## ATP5B (ATP synthase subunit beta), Cavia porcellus

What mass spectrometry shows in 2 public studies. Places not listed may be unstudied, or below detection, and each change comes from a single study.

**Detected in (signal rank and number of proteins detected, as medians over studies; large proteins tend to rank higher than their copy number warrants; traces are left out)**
cochlea  no. 180 of 1300 (1 study)
sclera  no. 1700 of 6100 (1 study)
retina  no. 2700 of 6600 (1 study)
choroid  no. 3300 of 6700 (1 study)